# Protein content of the crude synaptosomal fraction from embryonic day 14.5 mouse frontal brain (rows 1–187 of 2997)

The frontal part of the brain was dissected from wild-type mouse embryos at embryonic day 14.5. A crude synaptosomal fraction was pelleted by centrifugation with a commercial synaptic protein extraction reagent. Proteins were measured by label-free mass spectrometry. At this stage few synapses have formed, so the pellet mainly holds general membranes, mitochondria and other organelles from immature neural tissue.

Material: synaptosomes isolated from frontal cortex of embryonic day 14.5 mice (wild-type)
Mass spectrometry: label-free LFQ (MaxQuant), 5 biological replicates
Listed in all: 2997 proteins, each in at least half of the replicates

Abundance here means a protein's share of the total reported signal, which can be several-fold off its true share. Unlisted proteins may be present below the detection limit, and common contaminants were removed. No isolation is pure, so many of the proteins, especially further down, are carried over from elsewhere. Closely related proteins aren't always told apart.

Rank	Symbol	Accession	Protein name	Amount (ppm)	Detected in	Known location
1	Acta1/Actc1/Acta2/…	P68134	Actin, alpha skeletal muscle	18000	5/5	cytoplasm and cytoskeleton
2	Eef1a1	P10126	Elongation factor 1-alpha 1	15000	5/5	cytoplasm and nucleus
3	Tubb5	P99024	Tubulin beta-5 chain	11000	5/5	cytoplasm and cytoskeleton
4	Gapdh	P16858	Glyceraldehyde-3-phosphate dehydrogenase	11000	5/5	cytoplasm and cytosol
5	Rps27a	P62983	Ubiquitin-ribosomal protein eS31 fusion protein	9500	5/5	cytoplasm and nucleus
6	Tubb2b	Q9CWF2	Tubulin beta-2B chain	8500	5/5	cytoplasm and cytoskeleton
7	Atp5f1b	P56480	ATP synthase F(1) complex catalytic subunit beta, mitochondrial	7800	5/5	mitochondrion
8	Rps25	P62852	Small ribosomal subunit protein eS25	7000	5/5	cytoplasm
9	Atp5f1a	Q03265	ATP synthase F(1) complex subunit alpha, mitochondrial	6200	5/5	mitochondrion and cell membrane
10	Actg1	P63260	Actin, cytoplasmic 2	6200	5/5	cytoplasm and cytoskeleton
11	Vdac1	Q60932	Non-selective voltage-gated ion channel VDAC1	5400	5/5	mitochondrion and cell membrane
12	Hspa8	P63017	Heat shock cognate 71 kDa protein	5200	5/5	cytoplasm and melanosome
13	Rplp0	P14869	Large ribosomal subunit protein uL10	5200	5/5	nucleus and cytoplasm
14	Ybx1	P62960	Y-box-binding protein 1	5100	5/5	cytoplasm and nucleus
15	Rpl7a	P12970	Large ribosomal subunit protein eL8	5100	5/5	cytoplasm
16	Ywhaz	P63101	14-3-3 protein zeta/delta	4900	5/5	cytoplasm and melanosome
17	H4c1	P62806	Histone H4	4700	5/5	nucleus and chromosome
18	Cfl1	P18760	Cofilin-1	4600	5/5	nucleus and cytoplasm
19	Dpysl2	O08553	Dihydropyrimidinase-related protein 2	4400	5/5	cytoplasm and cytosol
20	Rpsa	P14206	Small ribosomal subunit protein uS2	4400	5/5	cell membrane and cytoplasm
21	Rpl22	P67984	Large ribosomal subunit protein eL22	4400	5/5	cytoplasm
22	Slc25a3	Q8VEM8	Solute carrier family 25 member 3	4400	5/5	mitochondrion
23	Mdh2	P08249	Malate dehydrogenase, mitochondrial	4300	5/5	mitochondrion
24	Rps8	P62242	Small ribosomal subunit protein eS8	4200	5/5	cytoplasm and membrane
25	Ppia	P17742	Peptidyl-prolyl cis-trans isomerase A	4100	5/5	cytoplasm and secreted
26	Rpl11	Q9CXW4	Large ribosomal subunit protein uL5	4100	5/5	nucleus and nucleolus
27	Slc25a5	P51881	ADP/ATP translocase 2	4100	5/5	mitochondrion and membrane
28	Rpl18	P35980	Large ribosomal subunit protein eL18	4100	5/5	cytoplasm and cytosol
29	Rpl23a	P62751	Large ribosomal subunit protein uL23	4000	5/5	cytoplasm and nucleus
30	Rpl8	P62918	Large ribosomal subunit protein uL2	3900	5/5	cytoplasm
31	Rpl31	P62900	Large ribosomal subunit protein eL31	3900	5/5	cytoplasm
32	Basp1	Q91XV3	Brain acid soluble protein 1	3800	5/5	cell membrane and cell projection
33	Pkm	P52480	Pyruvate kinase PKM	3700	5/5	cytoplasm and nucleus
34	Map1b	P14873	Microtubule-associated protein 1B	3700	5/5	cytoplasm and cytoskeleton
35	Eef2	P58252	Elongation factor 2	3700	5/5	cytoplasm and nucleus
36	Ckb	Q04447	Creatine kinase B-type	3700	5/5	cytoplasm and cytosol
37	Rpl23	P62830	Large ribosomal subunit protein uL14	3600	5/5	cytoplasm
38	Rps18	P62270	Small ribosomal subunit protein uS13	3600	5/5	cytoplasm
39	Rpl13a	P19253	Large ribosomal subunit protein uL13	3600	5/5	cytoplasm
40	Rps3	P62908	Small ribosomal subunit protein uS3	3500	5/5	cytoplasm and nucleus
41	Rpl12	P35979	Large ribosomal subunit protein uL11	3500	5/5	cytoplasm
42	Tubb3	Q9ERD7	Tubulin beta-3 chain	3400	5/5	cytoplasm and cytoskeleton
43	Rpl30	P62889	Large ribosomal subunit protein eL30	3400	5/5	cytoplasm
44	Hsp90ab1	P11499	Heat shock protein HSP 90-beta	3200	5/5	cytoplasm and melanosome
45	Eef1g	Q9D8N0	Elongation factor 1-gamma	3200	5/5	
46	Rpl13	P47963	Large ribosomal subunit protein eL13	3100	5/5	cytoplasm
47	Hspd1	P63038	60 kDa heat shock protein, mitochondrial	3100	5/5	mitochondrion
48	Prdx2	Q61171	Peroxiredoxin-2	3100	5/5	cytoplasm
49	Rpl6	P47911	Large ribosomal subunit protein eL6	3000	5/5	cytoplasm and cytosol
50	Mtco2	P00405	Cytochrome c oxidase subunit 2	3000	5/5	mitochondrion
51	Rpl21	O09167	Large ribosomal subunit protein eL21	3000	5/5	cytoplasm and cytosol
52	Rps14	P62264	Small ribosomal subunit protein uS11	3000	5/5	cytoplasm and nucleus
53	Rps3a	P97351	Small ribosomal subunit protein eS1	3000	5/5	cytoplasm and nucleus
54	Rpl7	P14148	Large ribosomal subunit protein uL30	3000	5/5	cytoplasm
55	Pa2g4	P50580	Proliferation-associated protein 2G4	2900	5/5	cytoplasm and nucleus
56	Rpl4	Q9D8E6	Large ribosomal subunit protein uL4	2900	5/5	cytoplasm
57	Hspe1	Q64433	10 kDa heat shock protein, mitochondrial	2900	5/5	mitochondrion
58	Rps12	P63323	Small ribosomal subunit protein eS12	2900	5/5	nucleus and nucleolus
59	Rpl10a	A0A3B2WDD2	Ribosomal protein	2900	5/5	
60	Vim	P20152	Vimentin	2900	5/5	cytoplasm and cytoskeleton
61	Aldoa	P05064	Fructose-bisphosphate aldolase A	2800	5/5	cytoplasm and myofibril
62	Rpl27a	P14115	Large ribosomal subunit protein uL15	2800	5/5	cytoplasm
63	Slc25a4	P48962	ADP/ATP translocase 1	2800	5/5	mitochondrion and membrane
64	Rps16	P14131	Small ribosomal subunit protein uS9	2700	5/5	cytoplasm and nucleus
65	Rps23	P62267	Small ribosomal subunit protein uS12	2700	5/5	cytoplasm and cytosol
66	Rpl14	Q9CR57	Large ribosomal subunit protein eL14	2700	5/5	cytoplasm
67	Uqcrc2	Q9DB77	Cytochrome b-c1 complex subunit 2, mitochondrial	2700	5/5	mitochondrion
68	Rps6	P62754	Small ribosomal subunit protein eS6	2700	5/5	cytoplasm and nucleus
69	Rack1	P68040	Small ribosomal subunit protein RACK1	2700	5/5	cell membrane and cytoplasm
70	Afp	P02772	Alpha-fetoprotein	2600	5/5	secreted
71	Fabp7	P51880	Fatty acid-binding protein, brain	2600	5/5	cytoplasm
72	Rpl18a	P62717	Large ribosomal subunit protein eL20	2600	5/5	cytoplasm
73	Rps19	Q9CZX8	Small ribosomal subunit protein eS19	2600	5/5	cytoplasm and nucleus
74	Rps5	P97461	Small ribosomal subunit protein uS7	2600	5/5	cytoplasm and nucleus
75	Dpysl3	Q62188	Dihydropyrimidinase-related protein 3	2600	5/5	cytoplasm and cell projection
76	Tubb2a	Q7TMM9	Tubulin beta-2A chain	2600	5/5	cytoplasm and cytoskeleton
77	Rps11	P62281	Small ribosomal subunit protein uS17	2600	5/5	cytoplasm and nucleus
78	Rps26	P62855	Small ribosomal subunit protein eS26	2500	5/5	cytoplasm and cytosol
79	Prdx1	P35700	Peroxiredoxin-1	2500	5/5	cytoplasm
80	Rps20	P60867	Small ribosomal subunit protein uS10	2500	5/5	cytoplasm
81	Eno1	P17182	Alpha-enolase	2500	5/5	cytoplasm and cell membrane
82	Septin11	Q8C1B7	Septin-11	2400	5/5	cytoplasm and cytoskeleton
83	Pebp1	P70296	Phosphatidylethanolamine-binding protein 1	2400	5/5	cytoplasm
84	Rps7	P62082	Small ribosomal subunit protein eS7	2400	5/5	cytoplasm and cytoskeleton
85	Hspa5	P20029	Endoplasmic reticulum chaperone BiP	2300	5/5	endoplasmic reticulum and melanosome
86	Rpl17	Q9CPR4	Large ribosomal subunit protein uL22	2300	5/5	cytoplasm
87	Rps2	P25444	Small ribosomal subunit protein uS5	2300	5/5	cytoplasm and nucleus
88	Uchl1	Q9R0P9	Ubiquitin carboxyl-terminal hydrolase isozyme L1	2300	5/5	cytoplasm and endoplasmic reticulum
89	Rps13	P62301	Small ribosomal subunit protein uS15	2300	5/5	cytoplasm and nucleus
90	Cct2	P80314	T-complex protein 1 subunit beta	2200	5/5	cytoplasm
91	Stmn1	P54227	Stathmin	2200	5/5	cytoplasm and cytoskeleton
92	Rps17	P63276	Small ribosomal subunit protein eS17	2200	5/5	cytoplasm and nucleus
93	Cs	Q9CZU6	Citrate synthase, mitochondrial	2200	5/5	mitochondrion
94	Cct8	P42932	T-complex protein 1 subunit theta	2200	5/5	cytoplasm and cytoskeleton
95	Cse1l	Q9ERK4	Exportin-2	2200	5/5	cytoplasm and nucleus
96	Rps4x	P62702	Small ribosomal subunit protein eS4	2200	5/5	cytoplasm and nucleus
97	Ywhag	P61982	14-3-3 protein gamma	2100	5/5	cytoplasm and cytosol
98	Caprin1	Q60865	Caprin-1	2100	5/5	cytoplasm and cytoplasmic ribonucleoprotein granule
99	Rpl27	P61358	Large ribosomal subunit protein eL27	2100	5/5	cytoplasm and cytosol
100	Pabpc1	P29341	Polyadenylate-binding protein 1	2100	5/5	cytoplasm and stress granule
101	Rpl5	P47962	Large ribosomal subunit protein uL18	2100	5/5	cytoplasm and nucleus
102	Pgk1	P09411	Phosphoglycerate kinase 1	2000	5/5	cytoplasm and cytosol
103	Rpl19	P84099	Large ribosomal subunit protein eL19	2000	5/5	cytoplasm
104	Pdia3	P27773	Protein disulfide-isomerase A3	2000	5/5	endoplasmic reticulum and melanosome
105	Ywhae	P62259	14-3-3 protein epsilon	2000	5/5	nucleus and cytoplasm
106	Naca	P70670	Nascent polypeptide-associated complex subunit alpha, muscle-specific form	2000	5/5	cytoplasm and nucleus
107	Gnb1	P62874	Guanine nucleotide-binding protein G(I)/G(S)/G(T) subunit beta-1	2000	5/5	
108	Prdx4	O08807	Peroxiredoxin-4	2000	5/5	cytoplasm and endoplasmic reticulum
109	Cct3	P80318	T-complex protein 1 subunit gamma	2000	5/5	cytoplasm
110	Rpl24	Q8BP67	Large ribosomal subunit protein eL24	2000	5/5	cytoplasm
111	Phb2	O35129	Prohibitin-2	2000	5/5	mitochondrion and cytoplasm
112	Eef1b	O70251	Elongation factor 1-beta	1900	5/5	
113	Rpl3	P27659	Large ribosomal subunit protein uL3	1900	5/5	nucleus and nucleolus
114	Vcp	Q01853	Transitional endoplasmic reticulum ATPase	1900	5/5	cytoplasm and cytosol
115	G3bp1	P97855	Ras GTPase-activating protein-binding protein 1	1900	5/5	cytoplasm and cytosol
116	Rpl36	P47964	Large ribosomal subunit protein eL36	1900	5/5	cytoplasm and cytosol
117	Cct7	P80313	T-complex protein 1 subunit eta	1900	5/5	cytoplasm
118	Tpi1	P17751	Triosephosphate isomerase	1800	5/5	cytoplasm
119	Cct4	P80315	T-complex protein 1 subunit delta	1800	5/5	cytoplasm and melanosome
120	Hsp90b1	P08113	Endoplasmin	1800	5/5	endoplasmic reticulum and sarcoplasmic reticulum lumen
121	Fau	P62862	Ubiquitin-like FUBI-ribosomal protein eS30 fusion protein	1800	5/5	nucleus and cytoplasm
122	Hsp90aa1	P07901	Heat shock protein HSP 90-alpha	1800	5/5	nucleus and cytoplasm
123	Vdac3	Q60931	Non-selective voltage-gated ion channel VDAC3	1800	5/5	mitochondrion and membrane
124	Serbp1	Q9CY58	SERPINE1 mRNA-binding protein 1	1800	5/5	cytoplasm and nucleus
125	Hnrnpu	Q8VEK3	Heterogeneous nuclear ribonucleoprotein U	1800	5/5	nucleus and chromosome
126	Aco2	Q99KI0	Aconitate hydratase, mitochondrial	1800	5/5	mitochondrion
127	Pgam1	Q9DBJ1	Phosphoglycerate mutase 1	1800	5/5	
128	Hmgb1	P63158	High mobility group protein B1	1700	5/5	nucleus and cytoplasm
129	Pdia6	Q922R8	Protein disulfide-isomerase A6	1700	5/5	endoplasmic reticulum and cell membrane
130	Cct6a	P80317	T-complex protein 1 subunit zeta	1700	5/5	cytoplasm
131	Ppp2r1a	Q76MZ3	Serine/threonine-protein phosphatase 2A 65 kDa regulatory subunit A alpha isoform	1700	5/5	cytoplasm and nucleus
132	Rps9	Q6ZWN5	Small ribosomal subunit protein uS4	1700	5/5	cytoplasm and nucleus
133	Cct5	P80316	T-complex protein 1 subunit epsilon	1700	5/5	cytoplasm and cytoskeleton
134	Tcp1	P11983	T-complex protein 1 subunit alpha	1700	5/5	cytoplasm and cytosol
135	Tuba1a/Tuba3a	P68369	Tubulin alpha-1A chain	1700	4/5	cytoplasm and cytoskeleton
136	Hnrnpab	Q99020	Heterogeneous nuclear ribonucleoprotein A/B	1700	5/5	nucleus and cytoplasm
137	Got2	P05202	Aspartate aminotransferase, mitochondrial	1600	5/5	mitochondrion and cell membrane
138	Atp5po	Q9DB20	ATP synthase peripheral stalk subunit OSCP, mitochondrial	1600	5/5	mitochondrion
139	Npm1	Q61937	Nucleophosmin	1600	5/5	nucleus and nucleolus
140	Igf2bp1	O88477	Insulin-like growth factor 2 mRNA-binding protein 1	1600	5/5	nucleus and cytoplasm
141	Rps21	Q9CQR2	Small ribosomal subunit protein eS21	1600	5/5	cytoplasm and cytosol
142	Acat1	Q8QZT1	Acetyl-CoA acetyltransferase, mitochondrial	1500	5/5	mitochondrion
143	Mmut	P16332	Methylmalonyl-CoA mutase, mitochondrial	1500	5/5	mitochondrion and cytoplasm
144	Hspa9	P38647	Stress-70 protein, mitochondrial	1500	5/5	mitochondrion and nucleus
145	Eif4a1	P60843	Eukaryotic initiation factor 4A-I	1500	5/5	cytoplasm and perinuclear region
146	Rps15a	P62245	Small ribosomal subunit protein uS8	1500	5/5	cytoplasm and nucleus
147	Dpysl5	Q9EQF6	Dihydropyrimidinase-related protein 5	1500	5/5	cytoplasm
148	Arhgdia	Q99PT1	Rho GDP-dissociation inhibitor 1	1500	5/5	cytoplasm
149	Pcbp1	P60335	Poly(rC)-binding protein 1	1500	5/5	nucleus and cytoplasm
150	Calr	P14211	Calreticulin	1500	5/5	endoplasmic reticulum and cytoplasm
151	Serpinh1	P19324	Serpin H1	1500	5/5	endoplasmic reticulum
152	Gnai2	P08752	Guanine nucleotide-binding protein G(i) subunit alpha-2	1500	5/5	cytoplasm and cytoskeleton
153	H2bc4/H2bc9/H2bc7/…	Q6ZWY9	Histone H2B type 1-C/E/G	1500	5/5	nucleus and chromosome
154	Cox6b1	P56391	Cytochrome c oxidase subunit 6B1	1500	5/5	mitochondrion
155	H1-3	P43277	Histone H1.3	1500	5/5	nucleus and chromosome
156	Hnrnpa1	P49312	Heterogeneous nuclear ribonucleoprotein A1	1500	5/5	nucleus and cytoplasm
157	Fscn1	Q61553	Fascin	1500	5/5	cytoplasm and cytosol
158	Atp5pb	Q9CQQ7	ATP synthase peripheral stalk subunit b, mitochondrial	1500	5/5	mitochondrion
159	Sumo2/Sumo3	P61957	Small ubiquitin-related modifier 2	1500	5/5	nucleus and pml body
160	Canx	P35564	Calnexin	1400	5/5	endoplasmic reticulum and mitochondrion
161	Hnrnpd	Q60668	Heterogeneous nuclear ribonucleoprotein D0	1400	5/5	nucleus and cytoplasm
162	Usp7	Q6A4J8	Ubiquitin carboxyl-terminal hydrolase 7	1400	5/5	nucleus and cytoplasm
163	Atp5mf	P56135	ATP synthase F(0) complex subunit f, mitochondrial	1400	5/5	mitochondrion
164	Marcks	P26645	Myristoylated alanine-rich C-kinase substrate	1400	5/5	cell membrane and cytoplasm
165	Uba1	Q02053	Ubiquitin-like modifier-activating enzyme 1	1400	5/5	cytoplasm and mitochondrion
166	Uqcrc1	Q9CZ13	Cytochrome b-c1 complex subunit 1, mitochondrial	1400	5/5	mitochondrion
167	Asns	Q61024	Asparagine synthetase [glutamine-hydrolyzing]	1400	5/5	
168	Ldha	P06151	L-lactate dehydrogenase A chain	1400	5/5	cytoplasm
169	Set	Q9EQU5	Protein SET	1400	5/5	cytoplasm and cytosol
170	Tpt1	P63028	Translationally-controlled tumor protein	1300	5/5	cytoplasm
171	H1-1	P43275	Histone H1.1	1300	5/5	nucleus and chromosome
172	Rps10	P63325	Small ribosomal subunit protein eS10	1300	5/5	cytoplasm and nucleus
173	Rplp2	P99027	Large ribosomal subunit protein P2	1300	5/5	
174	Rpl26	P61255	Large ribosomal subunit protein uL24	1300	5/5	cytoplasm
175	Atp5f1c	Q91VR2	ATP synthase F(1) complex subunit gamma, mitochondrial	1300	5/5	mitochondrion
176	Rpl9	P51410	Large ribosomal subunit protein uL6	1300	5/5	cytoplasm
177	Ywhaq	P68254	14-3-3 protein theta	1300	5/5	cytoplasm
178	Nap1l1	P28656	Nucleosome assembly protein 1-like 1	1300	5/5	nucleus and cytoplasm
179	Rtn4	Q99P72	Reticulon-4	1300	5/5	endoplasmic reticulum and cell membrane
180	Ran	P62827	GTP-binding nuclear protein Ran	1300	5/5	nucleus and cytoplasm
181	Syncrip	Q7TMK9	Heterogeneous nuclear ribonucleoprotein Q	1300	5/5	nucleus and nucleoplasm
182	Rpl15	Q9CZM2	Large ribosomal subunit protein eL15	1300	5/5	cytoplasm
183	Hnrnpm	Q9D0E1	Heterogeneous nuclear ribonucleoprotein M	1300	5/5	nucleus
184	Cox4i1	P19783	Cytochrome c oxidase subunit 4 isoform 1, mitochondrial	1300	5/5	mitochondrion
185	Phb1	P67778	Prohibitin 1	1300	5/5	mitochondrion and nucleus
186	Rpl10/Rpl10l	Q6ZWV3	Large ribosomal subunit protein uL16	1300	5/5	cytoplasm
187	Txn	P10639	Thioredoxin	1300	5/5	nucleus and cytoplasm

Cytoskeletal proteins (actins, tubulins), translation elongation factors, cytosolic ribosomal proteins and histone H4 are among the most abundant proteins, as expected for a crude pellet from immature, proliferating tissue.